**Protein content of human prostate tissue from benign prostatic hyperplasia and prostate cancer [1-317 of 2537]**

Fresh prostate tissue was collected at surgery from men with benign prostatic hyperplasia or with prostate cancer spanning Gleason-based grades 1 to 5. The tissue was stored in RNAlater, lysed in urea buffer, and tryptic peptides were labelled with isobaric tandem mass tags for quantitative proteomics. The prostate consists of glandular epithelium embedded in a fibromuscular stroma, so both compartments contribute to the tissue protein profile.

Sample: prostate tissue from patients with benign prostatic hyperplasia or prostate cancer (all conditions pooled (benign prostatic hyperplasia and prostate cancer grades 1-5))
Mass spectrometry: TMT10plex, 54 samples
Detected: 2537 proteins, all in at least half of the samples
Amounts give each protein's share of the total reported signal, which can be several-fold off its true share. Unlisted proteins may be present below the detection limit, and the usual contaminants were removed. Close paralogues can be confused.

ALB (Albumin) [P02768]: 3.6%; ACTA2 (Actin, aortic smooth muscle) [P62736]: 3%; MYH11 (Myosin-11) [P35749]: 2%; FLNA (Filamin-A) [P21333]: 1.8%; COL6A3 (Collagen alpha-3(VI) chain) [P12111]: 1.2%; DES (Desmin) [P17661]: 1.1%; TLN1 (Talin-1) [Q9Y490]: 0.93%; AHNAK (Neuroblast differentiation-associated protein AHNAK) [Q09666]: 0.9%; TAGLN (Transgelin) [Q01995]: 0.86%; ACTG1 (Actin, cytoplasmic 2) [P63261]: 0.85%; GAPDH (Glyceraldehyde-3-phosphate dehydrogenase) [P04406]: 0.8%; TF (Serotransferrin) [P02787]: 0.7%; TPM1 (Tropomyosin alpha-1 chain) [P09493]: 0.68%; HBB (Hemoglobin subunit beta) [P68871]: 0.61%.
PLEC (Plectin) [Q15149]: 0.61%; ACTN1 (Alpha-actinin-1) [P12814]: 0.6%; HSPG2 (Basement membrane-specific heparan sulfate proteoglycan core protein) [P98160]: 0.59%; PKM (Pyruvate kinase PKM) [P14618]: 0.56%; VIM (Vimentin) [P08670]: 0.52%; COL6A1 (Collagen alpha-1(VI) chain) [P12109]: 0.5%; VCL (Vinculin) [P18206]: 0.5%; C3 (Complement C3) [P01024]: 0.5%; ENO1 (Alpha-enolase) [P06733]: 0.5%; MYH9 (Myosin-9) [P35579]: 0.43%; FLNC (Filamin-C) [Q14315]: 0.42%; CKB (Creatine kinase B-type) [P12277]: 0.4%; SYNM (Synemin) [O15061]: 0.39%; CALD1 (Caldesmon) [Q05682]: 0.38%.
HSPA1B/HSPA1A (Heat shock 70 kDa protein 1B) [P0DMV9]: 0.38%; MYL9 (Myosin regulatory light polypeptide 9) [P24844]: 0.37%; TUBA1B (Tubulin alpha-1B chain) [P68363]: 0.36%; FASN (Fatty acid synthase) [P49327]: 0.36%; KRT18 (Keratin, type I cytoskeletal 18) [P05783]: 0.36%; LTF (Lactotransferrin) [P02788]: 0.36%; HSP90B1 (Endoplasmin) [P14625]: 0.36%; CSRP1 (Cysteine and glycine-rich protein 1) [P21291]: 0.36%; MYL6 (Myosin light polypeptide 6) [P60660]: 0.35%; MYLK (Myosin light chain kinase, smooth muscle) [Q15746]: 0.34%; IGKC (Immunoglobulin kappa constant) [P01834]: 0.33%; PDIA3 (Protein disulfide-isomerase A3) [P30101]: 0.32%; KRT8 (Keratin, type II cytoskeletal 8) [P05787]: 0.32%; GSN (Gelsolin) [P06396]: 0.32%.
KLK3 (Prostate-specific antigen) [P07288]: 0.32%; LAMB2 (Laminin subunit beta-2) [P55268]: 0.31%; IDH1 (Isocitrate dehydrogenase [NADP] cytoplasmic) [O75874]: 0.31%; COL6A2 (Collagen alpha-2(VI) chain) [P12110]: 0.31%; COL14A1 (Collagen alpha-1(XIV) chain) [Q05707]: 0.3%; FLNB (Filamin-B) [O75369]: 0.3%; CNN1 (Calponin-1) [P51911]: 0.3%; TUBB2A/TUBB2B (Tubulin beta-2A chain) [Q13885]: 0.3%; SERPINA1 (Alpha-1-antitrypsin) [P01009]: 0.3%; VCP (Transitional endoplasmic reticulum ATPase) [P55072]: 0.29%; ANXA6 (Annexin A6) [P08133]: 0.29%; HSPA8 (Heat shock cognate 71 kDa protein) [P11142]: 0.29%; HSP90AA1 (Heat shock protein HSP 90-alpha) [P07900]: 0.29%; IGHG2 (Immunoglobulin heavy constant gamma 2) [P01859]: 0.29%.
ATP5F1B (ATP synthase F(1) complex subunit beta, mitochondrial) [P06576]: 0.29%; CALR (Calreticulin) [P27797]: 0.29%; DPYSL3 (Dihydropyrimidinase-related protein 3) [Q14195]: 0.28%; LMNA (Prelamin-A/C) [P02545]: 0.28%; APOA1 (Apolipoprotein A-I) [P02647]: 0.27%; ACTN4 (Alpha-actinin-4) [O43707]: 0.27%; SPTAN1 (Spectrin alpha chain, non-erythrocytic 1) [Q13813]: 0.27%; ANXA2/ANXA2P2 (Annexin A2) [P07355]: 0.26%; LAMC1 (Laminin subunit gamma-1) [P11047]: 0.26%; PGK1 (Phosphoglycerate kinase 1) [P00558]: 0.26%; TNC (Tenascin) [P24821]: 0.26%; P4HB (Protein disulfide-isomerase) [P07237]: 0.26%; HSPD1 (60 kDa heat shock protein, mitochondrial) [P10809]: 0.25%; HBA1 (Hemoglobin subunit alpha) [P69905]: 0.25%.
YWHAZ (14-3-3 protein zeta/delta) [P63104]: 0.25%; EEF2 (Elongation factor 2) [P13639]: 0.25%; ANXA5 (Annexin A5) [P08758]: 0.24%; LUM (Lumican) [P51884]: 0.24%; C4B (Complement C4-B) [P0C0L5]: 0.24%; IGHG1 (Immunoglobulin heavy constant gamma 1) [P01857]: 0.24%; MSN (Moesin) [P26038]: 0.23%; LGALS1 (Galectin-1) [P09382]: 0.23%; PEBP1 (Phosphatidylethanolamine-binding protein 1) [P30086]: 0.23%; EEF1A1P5/EEF1A1 (Putative elongation factor 1-alpha-like 3) [Q5VTE0]: 0.23%; FGB (Fibrinogen beta chain) [P02675]: 0.22%; IGLC3/IGLC2 (Immunoglobulin lambda constant 3) [P0DOY3]: 0.21%; ALDOA (Fructose-bisphosphate aldolase A) [P04075]: 0.21%; H2BC14/H2BC15/H2BC9/… (Histone H2B type 1-M) [Q99879]: 0.21%.
PPIA (Peptidyl-prolyl cis-trans isomerase A) [P62937]: 0.21%; HP (Haptoglobin) [P00738]: 0.21%; AZGP1 (Zinc-alpha-2-glycoprotein) [P25311]: 0.21%; HSPA5 (Endoplasmic reticulum chaperone BiP) [P11021]: 0.2%; FHL1 (Four and a half LIM domains protein 1) [Q13642]: 0.2%; CLTC (Clathrin heavy chain 1) [Q00610]: 0.2%; MDH2 (Malate dehydrogenase, mitochondrial) [P40926]: 0.2%; WDR1 (WD repeat-containing protein 1) [O75083]: 0.2%; TPI1 (Triosephosphate isomerase) [P60174]: 0.2%; CALM3/CALM2/CALM1 (Calmodulin-3) [P0DP25]: 0.2%; NCL (Nucleolin) [P19338]: 0.2%; HSP90AB1 (Heat shock protein HSP 90-beta) [P08238]: 0.2%; SORD (Sorbitol dehydrogenase) [Q00796]: 0.2%; FN1 (Fibronectin) [P02751]: 0.19%.
HSPB1 (Heat shock protein beta-1) [P04792]: 0.19%; PYGB (Glycogen phosphorylase, brain form) [P11216]: 0.19%; CNDP2 (Cytosolic non-specific dipeptidase) [Q96KP4]: 0.19%; ACP3 (Prostatic acid phosphatase) [P15309]: 0.19%; UBA1 (Ubiquitin-like modifier-activating enzyme 1) [P22314]: 0.19%; GC (Vitamin D-binding protein) [P02774]: 0.18%; ATP5F1A (ATP synthase F(1) complex subunit alpha, mitochondrial) [P25705]: 0.18%; PFN1 (Profilin-1) [P07737]: 0.18%; SYNPO2 (Synaptopodin-2) [Q9UMS6]: 0.17%; PDLIM7 (PDZ and LIM domain protein 7) [Q9NR12]: 0.17%; HADHA (Trifunctional enzyme subunit alpha, mitochondrial) [P40939]: 0.17%; HNRNPA2B1 (Heterogeneous nuclear ribonucleoproteins A2/B1) [P22626]: 0.17%; GLUD1/GLUD2 (Glutamate dehydrogenase 1, mitochondrial) [P00367]: 0.17%; HNRNPU (Heterogeneous nuclear ribonucleoprotein U) [Q00839]: 0.17%.
FGG (Fibrinogen gamma chain) [P02679]: 0.17%; HSPA9 (Stress-70 protein, mitochondrial) [P38646]: 0.17%; PDIA4 (Protein disulfide-isomerase A4) [P13667]: 0.17%; BGN (Biglycan) [P21810]: 0.17%; IGHA1 (Immunoglobulin heavy constant alpha 1) [P01876]: 0.16%; LCP1 (Plastin-2) [P13796]: 0.16%; DSP (Desmoplakin) [P15924]: 0.16%; LPP (Lipoma-preferred partner) [Q93052]: 0.16%; RNH1 (Ribonuclease inhibitor) [P13489]: 0.16%; NPM1 (Nucleophosmin) [P06748]: 0.16%; ANXA1 (Annexin A1) [P04083]: 0.16%; SPTBN1 (Spectrin beta chain, non-erythrocytic 1) [Q01082]: 0.15%; HPX (Hemopexin) [P02790]: 0.15%; PARK7 (Parkinson disease protein 7) [Q99497]: 0.15%.
LAMA5 (Laminin subunit alpha-5) [O15230]: 0.15%; TNS1 (Tensin-1) [Q9HBL0]: 0.15%; A2M (Alpha-2-macroglobulin) [P01023]: 0.15%; NANS (N-acetylneuraminate-9-phosphate synthase) [Q9NR45]: 0.15%; TGFBI (Transforming growth factor-beta-induced protein ig-h3) [Q15582]: 0.15%; PGM5 (Phosphoglucomutase-like protein 5) [Q15124]: 0.15%; SORBS1 (Sorbin and SH3 domain-containing protein 1) [Q9BX66]: 0.14%; ALDH1A1 (Aldehyde dehydrogenase 1A1) [P00352]: 0.14%; PRDX1 (Peroxiredoxin-1) [Q06830]: 0.14%; TKT (Transketolase) [P29401]: 0.14%; NID1 (Nidogen-1) [P14543]: 0.14%; EZR (Ezrin) [P15311]: 0.13%; SMTN (Smoothelin) [P53814]: 0.13%; EMILIN1 (EMILIN-1) [Q9Y6C2]: 0.13%.
TGM2 (Protein-glutamine gamma-glutamyltransferase 2) [P21980]: 0.13%; EHD2 (EH domain-containing protein 2) [Q9NZN4]: 0.13%; POSTN (Periostin) [Q15063]: 0.13%; ACO2 (Aconitate hydratase, mitochondrial) [Q99798]: 0.13%; PGAM1 (Phosphoglycerate mutase 1) [P18669]: 0.13%; STIP1 (Stress-induced-phosphoprotein 1) [P31948]: 0.13%; ATP1A1 (Sodium/potassium-transporting ATPase subunit alpha-1) [P05023]: 0.13%; TUBB4B (Tubulin beta-4B chain) [P68371]: 0.13%; YWHAE (14-3-3 protein epsilon) [P62258]: 0.13%; TPM4 (Tropomyosin alpha-4 chain) [P67936]: 0.13%; CTSD (Cathepsin D) [P07339]: 0.13%; PRELP (Prolargin) [P51888]: 0.13%; DPYSL2 (Dihydropyrimidinase-related protein 2) [Q16555]: 0.13%; KRT19 (Keratin, type I cytoskeletal 19) [P08727]: 0.13%.
FGA (Fibrinogen alpha chain) [P02671]: 0.13%; CFH (Complement factor H) [P08603]: 0.13%; AKR1A1 (Aldo-keto reductase family 1 member A1) [P14550]: 0.12%; PALLD (Palladin) [Q8WX93]: 0.12%; OGN (Mimecan) [P20774]: 0.12%; SOD1 (Superoxide dismutase [Cu-Zn]) [P00441]: 0.12%; ANXA3 (Annexin A3) [P12429]: 0.12%; VWA1 (von Willebrand factor A domain-containing protein 1) [Q6PCB0]: 0.12%; HNRNPM (Heterogeneous nuclear ribonucleoprotein M) [P52272]: 0.12%; PGM1 (Phosphoglucomutase-1) [P36871]: 0.12%; LAMA4 (Laminin subunit alpha-4) [Q16363]: 0.12%; CAP1 (Adenylyl cyclase-associated protein 1) [Q01518]: 0.12%; H4C1 (Histone H4) [P62805]: 0.12%; CFB (Complement factor B) [P00751]: 0.12%.
HNRNPD (Heterogeneous nuclear ribonucleoprotein D0) [Q14103]: 0.12%; LMNB2 (Lamin-B2) [Q03252]: 0.12%; IDH2 (Isocitrate dehydrogenase [NADP], mitochondrial) [P48735]: 0.12%; NID2 (Nidogen-2) [Q14112]: 0.12%; GDI2 (Rab GDP dissociation inhibitor beta) [P50395]: 0.12%; CBR1 (Carbonyl reductase [NADPH] 1) [P16152]: 0.12%; PRDX6 (Peroxiredoxin-6) [P30041]: 0.12%; NUMA1 (Nuclear mitotic apparatus protein 1) [Q14980]: 0.11%; ECHS1 (Enoyl-CoA hydratase, mitochondrial) [P30084]: 0.11%; CLIC1 (Chloride intracellular channel protein 1) [O00299]: 0.11%; GLO1 (Lactoylglutathione lyase) [Q04760]: 0.11%; HNRNPK (Heterogeneous nuclear ribonucleoprotein K) [P61978]: 0.11%; CP (Ceruloplasmin) [P00450]: 0.11%; CAVIN1 (Caveolae-associated protein 1) [Q6NZI2]: 0.11%.
GLOD4 (Glyoxalase domain-containing protein 4) [Q9HC38]: 0.11%; CFL1 (Cofilin-1) [P23528]: 0.11%; VDAC1 (Non-selective voltage-gated ion channel VDAC1) [P21796]: 0.11%; TALDO1 (Transaldolase) [P37837]: 0.11%; SND1 (Staphylococcal nuclease domain-containing protein 1) [Q7KZF4]: 0.11%; LDHA (L-lactate dehydrogenase A chain) [P00338]: 0.11%; XRCC5 (X-ray repair cross-complementing protein 5) [P13010]: 0.11%; ALDH7A1 (Alpha-aminoadipic semialdehyde dehydrogenase) [P49419]: 0.11%; PCBP1 (Poly(rC)-binding protein 1) [Q15365]: 0.11%; APOH (Beta-2-glycoprotein 1) [P02749]: 0.1%; ANXA4 (Annexin A4) [P09525]: 0.1%; GPI (Glucose-6-phosphate isomerase) [P06744]: 0.1%; APOA2 (Apolipoprotein A-II) [P02652]: 0.1%; GSTP1 (Glutathione S-transferase P) [P09211]: 0.1%.
DSTN (Destrin) [P60981]: 0.1%; GNB2 (Guanine nucleotide-binding protein G(I)/G(S)/G(T) subunit beta-2) [P62879]: 0.1%; SOD2 (Superoxide dismutase [Mn], mitochondrial) [P04179]: 0.1%; ALDH9A1 (4-trimethylaminobutyraldehyde dehydrogenase) [P49189]: 0.1%; CCT2 (T-complex protein 1 subunit beta) [P78371]: 0.1%; FERMT2 (Fermitin family homolog 2) [Q96AC1]: 0.1%; DYNC1H1 (Cytoplasmic dynein 1 heavy chain 1) [Q14204]: 0.1%; DPP4 (Dipeptidyl peptidase 4) [P27487]: 0.1%; PDCD6IP (Programmed cell death 6-interacting protein) [Q8WUM4]: 0.1%; HNRNPA1/HNRNPA1L2 (Heterogeneous nuclear ribonucleoprotein A1) [P09651]: 0.1%; MYH10 (Myosin-10) [P35580]: 0.1%; RRBP1 (Ribosome-binding protein 1) [Q9P2E9]: 0.1%; DCN (Decorin) [P07585]: 0.1%; CANX (Calnexin) [P27824]: 0.099%.
CCT8 (T-complex protein 1 subunit theta) [P50990]: 0.099%; FBLN1 (Fibulin-1) [P23142]: 0.099%; ADH5 (Alcohol dehydrogenase class-3) [P11766]: 0.098%; LDHB (L-lactate dehydrogenase B chain) [P07195]: 0.097%; HADHB (Trifunctional enzyme subunit beta, mitochondrial) [P55084]: 0.097%; HNRNPA3 (Heterogeneous nuclear ribonucleoprotein A3) [P51991]: 0.096%; HDGF (Hepatoma-derived growth factor) [P51858]: 0.096%; PSAP (Prosaposin) [P07602]: 0.096%; UGDH (UDP-glucose 6-dehydrogenase) [O60701]: 0.096%; TTR (Transthyretin) [P02766]: 0.094%; PPIB (Peptidyl-prolyl cis-trans isomerase B) [P23284]: 0.093%; CPE (Carboxypeptidase E) [P16870]: 0.093%; IGHG3 (Immunoglobulin heavy constant gamma 3) [P01860]: 0.093%; EIF4A1 (Eukaryotic initiation factor 4A-I) [P60842]: 0.093%.
PRDX2 (Peroxiredoxin-2) [P32119]: 0.093%; RPLP0/RPLP0P6 (Large ribosomal subunit protein uL10) [P05388]: 0.093%; MDH1 (Malate dehydrogenase, cytoplasmic) [P40925]: 0.092%; TAGLN2 (Transgelin-2) [P37802]: 0.092%; SELENBP1 (Methanethiol oxidase) [Q13228]: 0.091%; ALDH1A3 (Retinaldehyde dehydrogenase 3) [P47895]: 0.091%; TGM4 (Protein-glutamine gamma-glutamyltransferase 4) [P49221]: 0.091%; HNRNPL (Heterogeneous nuclear ribonucleoprotein L) [P14866]: 0.091%; RPSA (Small ribosomal subunit protein uS2) [P08865]: 0.091%; TUBB (Tubulin beta chain) [P07437]: 0.091%; GNB1 (Guanine nucleotide-binding protein G(I)/G(S)/G(T) subunit beta-1) [P62873]: 0.09%; ILF3 (Interleukin enhancer-binding factor 3) [Q12906]: 0.09%; HK1 (Hexokinase-1) [P19367]: 0.089%; ST13/ST13P5/ST13P4 (Hsc70-interacting protein) [P50502]: 0.088%.
SFPQ (Splicing factor, proline- and glutamine-rich) [P23246]: 0.088%; ACLY (ATP-citrate synthase) [P53396]: 0.087%; IQGAP2 (Ras GTPase-activating-like protein IQGAP2) [Q13576]: 0.087%; PLG (Plasminogen) [P00747]: 0.086%; HSD17B4 (Peroxisomal multifunctional enzyme type 2) [P51659]: 0.086%; HNRNPR (Heterogeneous nuclear ribonucleoprotein R) [O43390]: 0.085%; NAMPT (Nicotinamide phosphoribosyltransferase) [P43490]: 0.085%; CAPZB (F-actin-capping protein subunit beta) [P47756]: 0.085%; LTA4H (Leukotriene A-4 hydrolase) [P09960]: 0.085%; CCT5 (T-complex protein 1 subunit epsilon) [P48643]: 0.085%; KNG1 (Kininogen-1) [P01042]: 0.085%; CORO1C (Coronin-1C) [Q9ULV4]: 0.084%; ILK (Scaffold protein ILK) [Q13418]: 0.084%; HNRNPH1 (Heterogeneous nuclear ribonucleoprotein H) [P31943]: 0.084%.
GSR (Glutathione reductase, mitochondrial) [P00390]: 0.083%; H1-4 (Histone H1.4) [P10412]: 0.083%; XRCC6 (X-ray repair cross-complementing protein 6) [P12956]: 0.083%; ASAH1 (Acid ceramidase) [Q13510]: 0.083%; TRIM28 (Transcription intermediary factor 1-beta) [Q13263]: 0.083%; PRDX3 (Thioredoxin-dependent peroxide reductase, mitochondrial) [P30048]: 0.082%; GAA (Lysosomal alpha-glucosidase) [P10253]: 0.082%; RPS2 (Small ribosomal subunit protein uS5) [P15880]: 0.082%; AHSG (Alpha-2-HS-glycoprotein) [P02765]: 0.082%; IQGAP1 (Ras GTPase-activating-like protein IQGAP1) [P46940]: 0.082%; HNRNPC (Heterogeneous nuclear ribonucleoproteins C1/C2) [P07910]: 0.082%; ANXA11 (Annexin A11) [P50995]: 0.081%; PHGDH (D-3-phosphoglycerate dehydrogenase) [O43175]: 0.081%; ARHGDIA (Rho GDP-dissociation inhibitor 1) [P52565]: 0.081%.
HYOU1 (Hypoxia up-regulated protein 1) [Q9Y4L1]: 0.081%; ACTR3 (Actin-related protein 3) [P61158]: 0.08%; ATIC (Bifunctional purine biosynthesis protein ATIC) [P31939]: 0.08%; IVD (Isovaleryl-CoA dehydrogenase, mitochondrial) [P26440]: 0.08%; HEXB (Beta-hexosaminidase subunit beta) [P07686]: 0.08%; LMNB1 (Lamin-B1) [P20700]: 0.078%; HSPE1 (10 kDa heat shock protein, mitochondrial) [P61604]: 0.078%; HBD (Hemoglobin subunit delta) [P02042]: 0.078%; UQCRC1 (Cytochrome b-c1 complex subunit 1, mitochondrial) [P31930]: 0.077%; ACAT1 (Acetyl-CoA acetyltransferase, mitochondrial) [P24752]: 0.076%; TGFB1I1 (Transforming growth factor beta-1-induced transcript 1 protein) [O43294]: 0.076%; PRKCSH (Glucosidase 2 subunit beta) [P14314]: 0.076%; BCAM (Basal cell adhesion molecule) [P50895]: 0.075%; HMGB1/HMGB1P1 (High mobility group protein B1) [P09429]: 0.075%.
RPS12 (Small ribosomal subunit protein eS12) [P25398]: 0.074%; RBMX (RNA-binding motif protein, X chromosome) [P38159]: 0.074%; RAB1A (Ras-related protein Rab-1A) [P62820]: 0.074%; PPA1 (Inorganic pyrophosphatase) [Q15181]: 0.074%; LRPPRC (Leucine-rich PPR motif-containing protein, mitochondrial) [P42704]: 0.074%; PDLIM5 (PDZ and LIM domain protein 5) [Q96HC4]: 0.074%; NDRG1 (Protein NDRG1) [Q92597]: 0.074%; ALDH2 (Aldehyde dehydrogenase, mitochondrial) [P05091]: 0.073%; DDX39B (Spliceosome RNA helicase DDX39B) [Q13838]: 0.073%; PABPC1/PABPC3 (Polyadenylate-binding protein 1) [P11940]: 0.073%; ITGB1 (Integrin beta-1) [P05556]: 0.073%; BASP1 (Brain acid soluble protein 1) [P80723]: 0.073%; TMSB4X (Thymosin beta-4) [P62328]: 0.073%; COL12A1 (Collagen alpha-1(XII) chain) [Q99715]: 0.072%.
SSB (Lupus La protein) [P05455]: 0.072%; MCCC2 (Methylcrotonoyl-CoA carboxylase beta chain, mitochondrial) [Q9HCC0]: 0.072%; CCT3 (T-complex protein 1 subunit gamma) [P49368]: 0.072%; PA2G4 (Proliferation-associated protein 2G4) [Q9UQ80]: 0.071%; LGALS3BP (Galectin-3-binding protein) [Q08380]: 0.071%; IGHM (Immunoglobulin heavy constant mu) [P01871]: 0.071%; S100A11 (Protein S100-A11) [P31949]: 0.071%; YWHAG (14-3-3 protein gamma) [P61981]: 0.07%; VDAC2 (Non-selective voltage-gated ion channel VDAC2) [P45880]: 0.07%; SEPTIN7 (Septin-7) [Q16181]: 0.07%; RTCB (RNA-splicing ligase RtcB homolog) [Q9Y3I0]: 0.07%; LAMB1 (Laminin subunit beta-1) [P07942]: 0.07%; PHB1 (Prohibitin 1) [P35232]: 0.069%; COPA (Coatomer subunit alpha) [P53621]: 0.069%.
DDAH2 (Putative hydrolase DDAH2) [O95865]: 0.069%; YWHAQ (14-3-3 protein theta) [P27348]: 0.069%; CA1 (Carbonic anhydrase 1) [P00915]: 0.069%; ERP29 (Endoplasmic reticulum resident protein 29) [P30040]: 0.069%; ALDH6A1 (Methylmalonate-semialdehyde/malonate-semialdehyde dehydrogenase [acylating], mitochondrial) [Q02252]: 0.068%; TXNDC5 (Thioredoxin domain-containing protein 5) [Q8NBS9]: 0.068%; CORO1B (Coronin-1B) [Q9BR76]: 0.068%; RACK1 (Small ribosomal subunit protein RACK1) [P63244]: 0.068%; IGHG4 (Immunoglobulin heavy constant gamma 4) [P01861]: 0.067%.

Smooth-muscle proteins such as aortic smooth muscle actin, myosin-11, desmin, transgelin and calponin-1 rank near the top, reflecting the abundant fibromuscular stroma of the prostate. Epithelial and prostate-specific proteins are also prominent, including keratins 8 and 18, prostate-specific antigen (KLK3) and fatty acid synthase. Albumin, serotransferrin, hemoglobin beta and complement C3 come largely from blood and interstitial fluid retained in the tissue.